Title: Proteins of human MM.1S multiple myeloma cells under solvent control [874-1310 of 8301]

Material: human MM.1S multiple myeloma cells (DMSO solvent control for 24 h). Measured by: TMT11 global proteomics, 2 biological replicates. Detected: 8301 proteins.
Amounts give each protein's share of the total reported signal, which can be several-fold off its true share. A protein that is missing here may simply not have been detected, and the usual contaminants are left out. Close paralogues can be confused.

rank,gene,protein,abundance (%)
874,PPA2,"Inorganic pyrophosphatase 2, mitochondrial",0.028
875,CASP10,Caspase-10,0.028
876,DCAF1,DDB1- and CUL4-associated factor 1,0.028
877,CMPK1,UMP-CMP kinase,0.028
878,SCYL1,N-terminal kinase-like protein,0.028
879,KNTC1,Kinetochore-associated protein 1,0.028
880,STRAP,Serine-threonine kinase receptor-associated protein,0.028
881,USP8,Ubiquitin carboxyl-terminal hydrolase 8,0.028
882,CDV3,Protein CDV3 homolog,0.028
883,PDCD10,Programmed cell death protein 10,0.028
884,RBBP6,E3 ubiquitin-protein ligase RBBP6,0.028
885,SKP1,S-phase kinase-associated protein 1,0.028
886,ARHGDIA,Rho GDP-dissociation inhibitor 1,0.028
887,STAT2,Signal transducer and activator of transcription 2,0.028
888,UBE3A,Ubiquitin-protein ligase E3A,0.028
889,ZC3H11A,Zinc finger CCCH domain-containing protein 11A,0.028
890,RAN,GTP-binding nuclear protein Ran,0.028
891,OGT,UDP-N-acetylglucosamine--peptide N-acetylglucosaminyltransferase 110 kDa subunit,0.028
892,RBM26,RNA-binding protein 26,0.028
893,TRIP13,Pachytene checkpoint protein 2 homolog,0.028
894,GLS,"Glutaminase kidney isoform, mitochondrial",0.028
895,DIP2B,Disco-interacting protein 2 homolog B,0.028
896,FBL,rRNA 2'-O-methyltransferase fibrillarin,0.028
897,LTN1,E3 ubiquitin-protein ligase listerin,0.028
898,DNAJC8,DnaJ homolog subfamily C member 8,0.028
899,VAC14,Protein VAC14 homolog,0.027
900,SNRNP70,U1 small nuclear ribonucleoprotein 70 kDa,0.027
901,PAFAH1B1,Platelet-activating factor acetylhydrolase IB subunit beta,0.027
902,ARPC5,Actin-related protein 2/3 complex subunit 5,0.027
903,GLO1,Lactoylglutathione lyase,0.027
904,CDK11B,Cyclin-dependent kinase 11B,0.027
905,SLC25A5,ADP/ATP translocase 2,0.027
906,HNRNPA0,Heterogeneous nuclear ribonucleoprotein A0,0.027
907,ITPR3,"Inositol 1,4,5-trisphosphate-gated calcium channel ITPR3",0.027
908,FLOT2,Flotillin-2,0.027
909,NANS,N-acetylneuraminate-9-phosphate synthase,0.027
910,KIF13B,Kinesin-like protein KIF13B,0.027
911,POLA1,DNA polymerase alpha catalytic subunit,0.027
912,USP24,Ubiquitin carboxyl-terminal hydrolase 24,0.027
913,PDHA1,"Pyruvate dehydrogenase E1 component subunit alpha, somatic form, mitochondrial",0.027
914,PYGB,"Glycogen phosphorylase, brain form",0.027
915,KIFC1,Kinesin-like protein KIFC1,0.027
916,RPL11,Large ribosomal subunit protein uL5,0.027
917,MDH1,"Malate dehydrogenase, cytoplasmic",0.027
918,DHFR,Dihydrofolate reductase,0.027
919,GLG1,Golgi apparatus protein 1,0.027
920,TMSB4X,Thymosin beta-4,0.027
921,MYO1C,Unconventional myosin-Ic,0.027
922,PEBP1,Phosphatidylethanolamine-binding protein 1,0.027
923,STRN,Striatin,0.027
924,KIF21A,Kinesin-like protein KIF21A,0.027
925,ALDH1B1,"Aldehyde dehydrogenase X, mitochondrial",0.027
926,RAD21,Double-strand-break repair protein rad21 homolog,0.027
927,BRD4,Bromodomain-containing protein 4,0.027
928,RPL10/RPL10L,Large ribosomal subunit protein uL16,0.027
929,OSBP,Oxysterol-binding protein 1,0.027
930,PFKM,"ATP-dependent 6-phosphofructokinase, muscle type",0.027
931,ACAD9,"Complex I assembly factor ACAD9, mitochondrial",0.027
932,HK1,Hexokinase-1,0.027
933,SBF1,Myotubularin-related protein 5,0.027
934,PMPCA,Mitochondrial-processing peptidase subunit alpha,0.027
935,DDX47,Probable ATP-dependent RNA helicase DDX47,0.027
936,RPS11,Small ribosomal subunit protein uS17,0.027
937,RPS8,Small ribosomal subunit protein eS8,0.027
938,DYNC1LI1,Cytoplasmic dynein 1 light intermediate chain 1,0.027
939,INPPL1,"Phosphatidylinositol 3,4,5-trisphosphate 5-phosphatase 2",0.027
940,PPP2R1B,Serine/threonine-protein phosphatase 2A 65 kDa regulatory subunit A beta isoform,0.027
941,HDAC2,Histone deacetylase 2,0.027
942,FDPS,Farnesyl pyrophosphate synthase,0.027
943,HMMR,Hyaluronan mediated motility receptor,0.027
944,NOC2L,Nucleolar complex protein 2 homolog,0.027
945,NUP188,Nucleoporin NUP188,0.027
946,TUT7,Terminal uridylyltransferase 7,0.027
947,COPE,Coatomer subunit epsilon,0.027
948,DLD,"Dihydrolipoyl dehydrogenase, mitochondrial",0.027
949,ANKFY1,Rabankyrin-5,0.027
950,PPID,Peptidyl-prolyl cis-trans isomerase D,0.027
951,STMN1,Stathmin,0.027
952,WDR36,WD repeat-containing protein 36,0.027
953,RTF1,RNA polymerase-associated protein RTF1 homolog,0.027
954,PRRC2A,Protein PRRC2A,0.027
955,ESF1,ESF1 homolog,0.027
956,DHX38,Pre-mRNA-splicing factor ATP-dependent RNA helicase PRP16,0.027
957,SPATS2L,SPATS2-like protein,0.027
958,CTNNA1,Catenin alpha-1,0.027
959,SF1,Splicing factor 1,0.027
960,CTNNBL1,Beta-catenin-like protein 1,0.027
961,GSR,"Glutathione reductase, mitochondrial",0.027
962,IDH1,Isocitrate dehydrogenase [NADP] cytoplasmic,0.027
963,PSAT1,Phosphoserine aminotransferase,0.027
964,SKIC2,Superkiller complex protein 2,0.026
965,NUP54,Nucleoporin p54,0.026
966,CDK5RAP2,CDK5 regulatory subunit-associated protein 2,0.026
967,ATP6V1B2,"V-type proton ATPase subunit B, brain isoform",0.026
968,HSPE1-MOB4,"10 kDa heat shock protein, mitochondrial",0.026
969,AGPS,"Alkyldihydroxyacetonephosphate synthase, peroxisomal",0.026
970,TSR1,Pre-rRNA-processing protein TSR1 homolog,0.026
971,GAK,Cyclin-G-associated kinase,0.026
972,CEP131,Centrosomal protein of 131 kDa,0.026
973,EIF3G,Eukaryotic translation initiation factor 3 subunit G,0.026
974,GSTK1,Glutathione S-transferase kappa 1,0.026
975,RPL23,Large ribosomal subunit protein uL14,0.026
976,UBE2I,SUMO-conjugating enzyme UBC9,0.026
977,PRDX5,"Peroxiredoxin-5, mitochondrial",0.026
978,PPP2CA,Serine/threonine-protein phosphatase 2A catalytic subunit alpha isoform,0.026
979,SEC63,Translocation protein SEC63 homolog,0.026
980,ATM,Serine-protein kinase ATM,0.026
981,DIS3,Exosome complex exonuclease RRP44,0.026
982,DDOST,Dolichyl-diphosphooligosaccharide--protein glycosyltransferase 48 kDa subunit,0.026
983,DARS2,"Aspartate--tRNA ligase, mitochondrial",0.026
984,STK26,Serine/threonine-protein kinase 26,0.026
985,SEC24D,Protein transport protein Sec24D,0.026
986,COPS2,COP9 signalosome complex subunit 2,0.026
987,SCFD1,Sec1 family domain-containing protein 1,0.026
988,PTPN23,Tyrosine-protein phosphatase non-receptor type 23,0.026
989,TRAPPC8,Trafficking protein particle complex subunit 8,0.026
990,CELF2,CUGBP Elav-like family member 2,0.026
991,WDR44,WD repeat-containing protein 44,0.026
992,RAP1B/RAP1BL,Ras-related protein Rap-1b,0.026
993,UFD1,Ubiquitin recognition factor in ER-associated degradation protein 1,0.026
994,LAS1L,Ribosomal biogenesis protein LAS1L,0.026
995,PCBP2,Poly(rC)-binding protein 2,0.026
996,MSH3,DNA mismatch repair protein Msh3,0.026
997,VCPIP1,Deubiquitinating protein VCPIP1,0.026
998,STAG1,Cohesin subunit SA-1,0.026
999,CPNE3,Copine-3,0.026
1000,NBEAL2,Neurobeachin-like protein 2,0.026
1001,IDH3A,"Isocitrate dehydrogenase [NAD] subunit alpha, mitochondrial",0.026
1002,SAR1A,Small COPII coat GTPase SAR1A,0.026
1003,WARS1,"Tryptophan--tRNA ligase, cytoplasmic",0.026
1004,PDLIM1,PDZ and LIM domain protein 1,0.026
1005,U2AF2,Splicing factor U2AF 65 kDa subunit,0.026
1006,TMOD3,Tropomodulin-3,0.026
1007,SF3A2,Splicing factor 3A subunit 2,0.026
1008,FTSJ3,pre-rRNA 2'-O-ribose RNA methyltransferase FTSJ3,0.026
1009,GNL3,Guanine nucleotide-binding protein-like 3,0.026
1010,NSFL1C,NSFL1 cofactor p47,0.025
1011,PRP4K,Serine/threonine-protein kinase PRP4 homolog,0.025
1012,ZNF622,Cytoplasmic 60S subunit biogenesis factor ZNF622,0.025
1013,SCARB2,Lysosome membrane protein 2,0.025
1014,NFKB2,Nuclear factor NF-kappa-B p100 subunit,0.025
1015,PDK1,"[Pyruvate dehydrogenase (acetyl-transferring)] kinase isozyme 1, mitochondrial",0.025
1016,HECTD1,E3 ubiquitin-protein ligase HECTD1,0.025
1017,UTP14A,U3 small nucleolar RNA-associated protein 14 homolog A,0.025
1018,TXLNA,Alpha-taxilin,0.025
1019,RANBP3,Ran-binding protein 3,0.025
1020,MRPS22,Small ribosomal subunit protein mS22,0.025
1021,BAIAP2L1,BAR/IMD domain-containing adapter protein 2-like 1,0.025
1022,PHIP,PH-interacting protein,0.025
1023,CC2D1A,Coiled-coil and C2 domain-containing protein 1A,0.025
1024,TPT1,Translationally-controlled tumor protein,0.025
1025,VBP1,Prefoldin subunit 3,0.025
1026,EXOC4,Exocyst complex component 4,0.025
1027,RPL7,Large ribosomal subunit protein uL30,0.025
1028,SLTM,SAFB-like transcription modulator,0.025
1029,PPP1R10,Serine/threonine-protein phosphatase 1 regulatory subunit 10,0.025
1030,URB1,Nucleolar pre-ribosomal-associated protein 1,0.025
1031,RSF1,Remodeling and spacing factor 1,0.025
1032,LUC7L3,Luc7-like protein 3,0.025
1033,PRKAR1A,cAMP-dependent protein kinase type I-alpha regulatory subunit,0.025
1034,RPL18,Large ribosomal subunit protein eL18,0.025
1035,YBX1,Y-box-binding protein 1,0.025
1036,ARPC3,Actin-related protein 2/3 complex subunit 3,0.025
1037,CLPX,"ATP-dependent clpX-like chaperone, mitochondrial",0.025
1038,NAXE,NAD(P)H-hydrate epimerase,0.025
1039,DEPTOR,DEP domain-containing mTOR-interacting protein,0.025
1040,CRKL,Crk-like protein,0.025
1041,ZMYND8,MYND-type zinc finger-containing chromatin reader ZMYND8,0.025
1042,NOL8,Nucleolar protein 8,0.025
1043,STT3A,Dolichyl-diphosphooligosaccharide--protein glycosyltransferase subunit STT3A,0.025
1044,TRMT10C,tRNA methyltransferase 10 homolog C,0.025
1045,EXOC1,Exocyst complex component 1,0.025
1046,CD44,CD44 antigen,0.025
1047,ADK,Adenosine kinase,0.025
1048,SHTN1,Shootin-1,0.025
1049,MAT2A,S-adenosylmethionine synthase isoform type-2,0.025
1050,ZW10,Centromere/kinetochore protein zw10 homolog,0.025
1051,FAM111B,Serine protease FAM111B,0.025
1052,RPS6KA3,Ribosomal protein S6 kinase alpha-3,0.025
1053,NPLOC4,Nuclear protein localization protein 4 homolog,0.025
1054,PITPNA,Phosphatidylinositol transfer protein alpha isoform,0.025
1055,TXNL1,Thioredoxin-like protein 1,0.025
1056,CCDC47,PAT complex subunit CCDC47,0.025
1057,RPL7A,Large ribosomal subunit protein eL8,0.025
1058,TPM4,Tropomyosin 4,0.025
1059,CPSF2,Cleavage and polyadenylation specificity factor subunit 2,0.025
1060,CRNKL1,Crooked neck-like protein 1,0.025
1061,MTR,Methionine synthase,0.025
1062,ITSN2,Intersectin-2,0.025
1063,NFKB1,Nuclear factor NF-kappa-B p105 subunit,0.025
1064,KPNA4,Importin subunit alpha-3,0.025
1065,DDX42,ATP-dependent RNA helicase DDX42,0.024
1066,APPL1,DCC-interacting protein 13-alpha,0.024
1067,INTS1,Integrator complex subunit 1,0.024
1068,NUP160,Nuclear pore complex protein Nup160,0.024
1069,PSMA5,Proteasome subunit alpha type-5,0.024
1070,PTGES3,Prostaglandin E synthase 3,0.024
1071,UBE2N/UBE2NL,Ubiquitin-conjugating enzyme E2 N,0.024
1072,CLINT1,Clathrin interactor 1,0.024
1073,RAB11B,Ras-related protein Rab-11B,0.024
1074,SMARCA4,SWI/SNF-related matrix-associated actin-dependent regulator of chromatin subfamily A member 4,0.024
1075,DPYD,Dihydropyrimidine dehydrogenase [NADP(+)],0.024
1076,MPRIP,Myosin phosphatase Rho interacting protein,0.024
1077,GALNT2,Polypeptide N-acetylgalactosaminyltransferase 2,0.024
1078,CDK1,Cyclin-dependent kinase 1,0.024
1079,MAGED2,Melanoma-associated antigen D2,0.024
1080,MYCBP,c-Myc-binding protein,0.024
1081,KDM2A,Lysine-specific demethylase 2A,0.024
1082,CPT2,"Carnitine O-palmitoyltransferase 2, mitochondrial",0.024
1083,HSPA14,Heat shock 70 kDa protein 14,0.024
1084,UBAP2,Ubiquitin-associated protein 2,0.024
1085,SYK,Tyrosine-protein kinase SYK,0.024
1086,MCCC1,"Methylcrotonoyl-CoA carboxylase subunit alpha, mitochondrial",0.024
1087,APEX1,DNA repair nuclease/redox regulator APEX1,0.024
1088,CTSD,Cathepsin D,0.024
1089,SEPTIN2,Septin-2,0.024
1090,NKRF,NF-kappa-B-repressing factor,0.024
1091,CHCHD3,MICOS complex subunit MIC19,0.024
1092,ARL8B,ADP-ribosylation factor-like protein 8B,0.024
1093,USP39,Ubiquitin carboxyl-terminal hydrolase 39,0.024
1094,DNAJC2,DnaJ homolog subfamily C member 2,0.024
1095,LARP7,La-related protein 7,0.024
1096,RNMT,mRNA cap guanine-N(7) methyltransferase,0.024
1097,H4C1,Histone H4,0.024
1098,PPAT,Amidophosphoribosyltransferase,0.024
1099,BMS1,Ribosome biogenesis protein BMS1 homolog,0.024
1100,GRHPR,Glyoxylate reductase/hydroxypyruvate reductase,0.024
1101,ERO1A,ERO1-like protein alpha,0.024
1102,PRDX2,Peroxiredoxin-2,0.024
1103,SRPK2,SRSF protein kinase 2,0.024
1104,CBX5,Chromobox protein homolog 5,0.024
1105,PM20D2,Xaa-Arg dipeptidase,0.024
1106,NUP107,Nuclear pore complex protein Nup107,0.024
1107,NOP2,28S rRNA (cytosine(4447)-C(5))-methyltransferase,0.024
1108,WNK1,Serine/threonine-protein kinase WNK1,0.024
1109,SET/SETSIP,Protein SET,0.024
1110,CLIP1,CAP-Gly domain-containing linker protein 1,0.024
1111,LRRC59,Leucine-rich repeat-containing protein 59,0.024
1112,MTAP,S-methyl-5'-thioadenosine phosphorylase,0.024
1113,TXNRD1,"Thioredoxin reductase 1, cytoplasmic",0.024
1114,PKN1,Serine/threonine-protein kinase N1,0.024
1115,RPS19,Small ribosomal subunit protein eS19,0.024
1116,BICD2,Protein bicaudal D homolog 2,0.024
1117,UPF2,Regulator of nonsense transcripts 2,0.024
1118,HMOX2,Heme oxygenase 2,0.024
1119,UBE3C,Ubiquitin-protein ligase E3C,0.024
1120,PRPF31,U4/U6 small nuclear ribonucleoprotein Prp31,0.024
1121,SPATS2,Spermatogenesis-associated serine-rich protein 2,0.024
1122,EIF2B3,Translation initiation factor eIF2B subunit gamma,0.024
1123,DIAPH2,Protein diaphanous homolog 2,0.024
1124,RBM17,Splicing factor 45,0.024
1125,GMFG,Glia maturation factor gamma,0.024
1126,MRPL44,Large ribosomal subunit protein mL44,0.024
1127,PIK3R4,Phosphoinositide 3-kinase regulatory subunit 4,0.024
1128,ACAA2,"3-ketoacyl-CoA thiolase, mitochondrial",0.024
1129,RPS5,Small ribosomal subunit protein uS7,0.024
1130,NSD2,Histone-lysine N-methyltransferase NSD2,0.024
1131,GSS,Glutathione synthetase,0.024
1132,PLAA,Phospholipase A-2-activating protein,0.023
1133,FAH,Fumarylacetoacetase,0.023
1134,KDM1A,Lysine-specific histone demethylase 1A,0.023
1135,SRGAP2,SLIT-ROBO Rho GTPase-activating protein 2,0.023
1136,CUL4A,Cullin-4A,0.023
1137,SEC24A,Protein transport protein Sec24A,0.023
1138,ARFGEF3,Brefeldin A-inhibited guanine nucleotide-exchange protein 3,0.023
1139,SOD1,Superoxide dismutase [Cu-Zn],0.023
1140,APRT,Adenine phosphoribosyltransferase,0.023
1141,SMU1,WD40 repeat-containing protein SMU1,0.023
1142,TACC3,Transforming acidic coiled-coil-containing protein 3,0.023
1143,PGM3,Phosphoacetylglucosamine mutase,0.023
1144,H0YHG0,DnaJ homolog subfamily C member 14,0.023
1145,ACOT7,Cytosolic acyl coenzyme A thioester hydrolase,0.023
1146,SEC13,Protein SEC13 homolog,0.023
1147,CDC42,Cell division control protein 42 homolog,0.023
1148,ESYT2,Extended synaptotagmin-2,0.023
1149,CLASP2,CLIP-associating protein 2,0.023
1150,DNAJC9,DnaJ homolog subfamily C member 9,0.023
1151,CTR9,RNA polymerase-associated protein CTR9 homolog,0.023
1152,RSU1,Ras suppressor protein 1,0.023
1153,EP400,E1A-binding protein p400,0.023
1154,GPKOW,G-patch domain and KOW motifs-containing protein,0.023
1155,RPS16,Small ribosomal subunit protein uS9,0.023
1156,CSTF3,Cleavage stimulation factor subunit 3,0.023
1157,BUB3,Mitotic checkpoint protein BUB3,0.023
1158,DUT,"Deoxyuridine 5'-triphosphate nucleotidohydrolase, mitochondrial",0.023
1159,SRM,Spermidine synthase,0.023
1160,PSMA6,Proteasome subunit alpha type-6,0.023
1161,HAT1,Histone acetyltransferase type B catalytic subunit,0.023
1162,RSL1D1,Ribosomal L1 domain-containing protein 1,0.023
1163,NDUFV1,"NADH dehydrogenase [ubiquinone] flavoprotein 1, mitochondrial",0.023
1164,INTS3,Integrator complex subunit 3,0.023
1165,MGA,MAX gene-associated protein,0.023
1166,RANBP1,Ran-specific GTPase-activating protein,0.023
1167,DRG1,Developmentally-regulated GTP-binding protein 1,0.023
1168,UBA5,Ubiquitin-like modifier-activating enzyme 5,0.023
1169,NIT2,Omega-amidase NIT2,0.023
1170,BCR,Breakpoint cluster region protein,0.023
1171,ECI2,Enoyl-CoA delta isomerase 2,0.023
1172,DDX59,Probable ATP-dependent RNA helicase DDX59,0.023
1173,RBM25,RNA-binding protein 25,0.023
1174,PSMC6,26S proteasome regulatory subunit 10B,0.023
1175,TCEA1,Transcription elongation factor A protein 1,0.023
1176,PSMD8,26S proteasome non-ATPase regulatory subunit 8,0.023
1177,TBCA,Tubulin-specific chaperone A,0.023
1178,NUCB2,Nucleobindin-2,0.023
1179,HMGN5,High mobility group nucleosome-binding domain-containing protein 5,0.023
1180,RBM27,RNA-binding protein 27,0.023
1181,DNAJA1,DnaJ homolog subfamily A member 1,0.023
1182,APOBEC3C,DNA dC->dU-editing enzyme APOBEC-3C,0.023
1183,BRIX1,Ribosome biogenesis protein BRX1 homolog,0.023
1184,FKBP15,FK506-binding protein 15,0.023
1185,LRRC47,Leucine-rich repeat-containing protein 47,0.023
1186,BPNT1,"3'(2'),5'-bisphosphate nucleotidase 1",0.023
1187,PSMD14,26S proteasome non-ATPase regulatory subunit 14,0.023
1188,DNAJB1,DnaJ homolog subfamily B member 1,0.023
1189,WDHD1,WD repeat and HMG-box DNA-binding protein 1,0.023
1190,AGK,"Acylglycerol kinase, mitochondrial",0.023
1191,CYTH1,Cytohesin-1,0.023
1192,PITPNB,Phosphatidylinositol transfer protein beta isoform,0.023
1193,PRPF3,U4/U6 small nuclear ribonucleoprotein Prp3,0.023
1194,GET3,ATPase GET3,0.023
1195,ARFGAP3,ADP-ribosylation factor GTPase-activating protein 3,0.023
1196,HK2,Hexokinase-2,0.023
1197,RPL35A,Large ribosomal subunit protein eL33,0.023
1198,CDKN2AIP,CDKN2A-interacting protein,0.023
1199,AKAP8,A-kinase anchor protein 8,0.023
1200,STAT1,Signal transducer and activator of transcription 1-alpha/beta,0.023
1201,KDM5C,Lysine-specific demethylase 5C,0.023
1202,ARHGAP10,Rho GTPase-activating protein 10,0.023
1203,TARS2,"Threonine--tRNA ligase, mitochondrial",0.023
1204,RPS13,Small ribosomal subunit protein uS15,0.023
1205,HNRNPDL,Heterogeneous nuclear ribonucleoprotein D-like,0.023
1206,CPSF3,Cleavage and polyadenylation specificity factor subunit 3,0.023
1207,NCAPG2,Condensin-2 complex subunit G2,0.022
1208,CYRIB,CYFIP-related Rac1 interactor B,0.022
1209,SDHB,"Succinate dehydrogenase [ubiquinone] iron-sulfur subunit, mitochondrial",0.022
1210,XPOT,Exportin-T,0.022
1211,DNAJC10,DnaJ homolog subfamily C member 10,0.022
1212,PSMA7,Proteasome subunit alpha type-7,0.022
1213,UBE2L3/UBE2L5,Ubiquitin-conjugating enzyme E2 L3,0.022
1214,DERA,Deoxyribose-phosphate aldolase,0.022
1215,DLST,"Dihydrolipoyllysine-residue succinyltransferase component of 2-oxoglutarate dehydrogenase complex, mitochondrial",0.022
1216,CMTR1,Cap-specific mRNA (nucleoside-2'-O-)-methyltransferase 1,0.022
1217,POLR1B,DNA-directed RNA polymerase I subunit RPA2,0.022
1218,RFC5,Replication factor C subunit 5,0.022
1219,WDR75,WD repeat-containing protein 75,0.022
1220,NDUFS3,"NADH dehydrogenase [ubiquinone] iron-sulfur protein 3, mitochondrial",0.022
1221,KHDRBS1,"KH domain-containing, RNA-binding, signal transduction-associated protein 1",0.022
1222,ACSL3,Fatty acid CoA ligase Acsl3,0.022
1223,H2BC4/H2BC15/H2BC5/…,Histone H2B type 1-C/E/F/G/I,0.022
1224,WIPF1,WAS/WASL-interacting protein family member 1,0.022
1225,PUS7,Pseudouridylate synthase 7 homolog,0.022
1226,HIBCH,"3-hydroxyisobutyryl-CoA hydrolase, mitochondrial",0.022
1227,NMT1,Glycylpeptide N-tetradecanoyltransferase 1,0.022
1228,RABGAP1,Rab GTPase-activating protein 1,0.022
1229,ABCF3,ATP-binding cassette sub-family F member 3,0.022
1230,DDT/DDTL,D-dopachrome decarboxylase,0.022
1231,THOC1,THO complex subunit 1,0.022
1232,NAGK,N-acetyl-D-glucosamine kinase,0.022
1233,FHL1,Four and a half LIM domains protein 1,0.022
1234,MED1,Mediator of RNA polymerase II transcription subunit 1,0.022
1235,ECI1,"Enoyl-CoA delta isomerase 1, mitochondrial",0.022
1236,USP16,Ubiquitin carboxyl-terminal hydrolase 16,0.022
1237,USP15,Ubiquitin carboxyl-terminal hydrolase 15,0.022
1238,ARPC4,Actin-related protein 2/3 complex subunit 4,0.022
1239,SH3GL1,Endophilin-A2,0.022
1240,MON2,Protein MON2 homolog,0.022
1241,TRA2B,Transformer-2 protein homolog beta,0.022
1242,RBM6,RNA-binding protein 6,0.022
1243,RPS18,Small ribosomal subunit protein uS13,0.022
1244,ADD1,Alpha-adducin,0.022
1245,PPIP5K2,Inositol hexakisphosphate and diphosphoinositol-pentakisphosphate kinase 2,0.022
1246,ARFGAP2,ADP-ribosylation factor GTPase-activating protein 2,0.022
1247,NCBP1,Nuclear cap-binding protein subunit 1,0.022
1248,EP300,Histone acetyltransferase p300,0.022
1249,RPS7,Small ribosomal subunit protein eS7,0.022
1250,DSTN,Destrin,0.022
1251,ELOB,Elongin-B,0.022
1252,SCRIB,Protein scribble homolog,0.022
1253,LMAN2,Vesicular integral-membrane protein VIP36,0.022
1254,USP48,Ubiquitin carboxyl-terminal hydrolase 48,0.022
1255,UTRN,Utrophin,0.022
1256,TUBB,Tubulin beta chain,0.022
1257,PSMA4,Proteasome subunit alpha type-4,0.022
1258,DNAJA2,DnaJ homolog subfamily A member 2,0.022
1259,PPM1G,Protein phosphatase 1G,0.022
1260,PAK1IP1,p21-activated protein kinase-interacting protein 1,0.022
1261,NUP88,Nuclear pore complex protein Nup88,0.022
1262,AIP,AH receptor-interacting protein,0.022
1263,AGO2,Protein argonaute-2,0.022
1264,HSD17B12,Very-long-chain 3-oxoacyl-CoA reductase,0.022
1265,GTPBP4,GTP-binding protein 4,0.022
1266,COG3,Conserved oligomeric Golgi complex subunit 3,0.022
1267,NIBAN1,Protein Niban 1,0.022
1268,HSPE1,"10 kDa heat shock protein, mitochondrial",0.022
1269,PSMA1,Proteasome subunit alpha type-1,0.022
1270,RBM28,RNA-binding protein 28,0.022
1271,CTPS1,CTP synthase 1,0.022
1272,POLRMT,"DNA-directed RNA polymerase, mitochondrial",0.022
1273,FERMT3,Fermitin family homolog 3,0.022
1274,ANXA7,Annexin A7,0.022
1275,RRP1,Ribosomal RNA processing protein 1 homolog A,0.022
1276,LRRC40,Leucine-rich repeat-containing protein 40,0.022
1277,CDC40,Pre-mRNA-processing factor 17,0.022
1278,LAMP1,Lysosome-associated membrane glycoprotein 1,0.022
1279,SLC4A1AP,Kanadaptin,0.022
1280,RAVER1,Ribonucleoprotein PTB-binding 1,0.022
1281,SRCAP,Helicase SRCAP,0.022
1282,PYCR2,Pyrroline-5-carboxylate reductase 2,0.022
1283,RBM10,RNA-binding protein 10,0.022
1284,NLN,"Neurolysin, mitochondrial",0.022
1285,SH3GLB2,Endophilin-B2,0.022
1286,RFC4,Replication factor C subunit 4,0.022
1287,KIF14,Kinesin-like protein KIF14,0.022
1288,CADPS2,Calcium-dependent secretion activator 2,0.022
1289,NCKAP1L,Nck-associated protein 1-like,0.022
1290,ZC3H18,Zinc finger CCCH domain-containing protein 18,0.022
1291,GAPVD1,GTPase-activating protein and VPS9 domain-containing protein 1,0.022
1292,EIF4H,Eukaryotic translation initiation factor 4H,0.022
1293,CLPP,"ATP-dependent Clp protease proteolytic subunit, mitochondrial",0.022
1294,NDUFS2,"NADH dehydrogenase [ubiquinone] iron-sulfur protein 2, mitochondrial",0.021
1295,PCF11,Pre-mRNA cleavage complex 2 protein Pcf11,0.021
1296,MCM3AP,Germinal-center associated nuclear protein,0.021
1297,RFC2,Replication factor C subunit 2,0.021
1298,SMG1,Serine/threonine-protein kinase SMG1,0.021
1299,MAP2K2,Dual specificity mitogen-activated protein kinase kinase 2,0.021
1300,MPHOSPH10,U3 small nucleolar ribonucleoprotein protein MPP10,0.021
1301,LZTFL1,Leucine zipper transcription factor-like protein 1,0.021
1302,PDHX,"Pyruvate dehydrogenase protein X component, mitochondrial",0.021
1303,NOL11,Nucleolar protein 11,0.021
1304,NXF1,Nuclear RNA export factor 1,0.021
1305,PPP3CA,Protein phosphatase 3 catalytic subunit alpha,0.021
1306,KDM3A,Lysine-specific demethylase 3A,0.021
1307,OAT,"Ornithine aminotransferase, mitochondrial",0.021
1308,SH3KBP1,SH3 domain-containing kinase-binding protein 1,0.021
1309,ACTR1A,Alpha-centractin,0.021
1310,COPS3,COP9 signalosome complex subunit 3,0.021